# Oryza sativa Os03g0744600 protein (LOC_Os03g53270)

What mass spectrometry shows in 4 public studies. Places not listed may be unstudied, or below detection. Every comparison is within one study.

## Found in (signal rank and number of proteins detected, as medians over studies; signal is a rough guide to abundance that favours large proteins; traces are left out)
- leaf (Oryza sativa with Magnaporthe oryzae) | no. 160 of 2300 (1 study)
- shoot | no. 710 of 4300 (1 study)
- shoot (Oryza sativa with Rhizoctonia solani) | no. 740 of 4300 (1 study)
- seedling | no. 870 of 4200 (1 study)
- leaf | no. 2200 of 4500 (2 studies, 290 to 4200)

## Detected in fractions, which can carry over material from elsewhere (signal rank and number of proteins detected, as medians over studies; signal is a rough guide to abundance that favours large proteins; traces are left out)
- shoot, extracellular vesicles | no. 860 of 3900 (1 study)
- shoot, extracellular vesicles (Oryza sativa with Rhizoctonia solani) | no. 840 of 3300 (1 study)